## Macaca fascicularis ARM protein lost in epithelial cancers on chromosome X 3 (EGM_19008) [A0A8J8XM55]

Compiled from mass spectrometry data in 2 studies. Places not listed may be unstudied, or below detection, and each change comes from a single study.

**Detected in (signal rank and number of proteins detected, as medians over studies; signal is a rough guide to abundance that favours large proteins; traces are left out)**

liver: no. 1800 of 4300 (1 study)
spinal cord: no. 2600 of 5200 (1 study)
cerebral cortex: no. 2700 of 5300 (1 study)